Plasmodium falciparum PMT (Phosphoethanolamine N-methyltransferase)

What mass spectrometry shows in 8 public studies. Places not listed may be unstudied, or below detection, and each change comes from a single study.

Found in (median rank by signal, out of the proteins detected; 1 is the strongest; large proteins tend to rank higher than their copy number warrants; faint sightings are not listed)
  cultured cells	no. 20 of 3500 (3 studies, 14 to 42)
  asexual blood stage (Plasmodium falciparum with Homo sapiens)	no. 30 of 5900 (1 study)
  ookinetes	no. 77 of 1400 (1 study)
  gametocytes	no. 290 of 3300 (2 studies, 260 to 310)
  stage V gametocytes	no. 330 of 2300 (1 study)

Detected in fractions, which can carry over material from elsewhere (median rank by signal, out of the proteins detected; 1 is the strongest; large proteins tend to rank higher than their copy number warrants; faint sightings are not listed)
  gametocytes, 35-45% sucrose fraction	no. 470 of 1700 (1 study)
  gametocytes, 25-35% sucrose fraction	no. 460 of 1600 (1 study)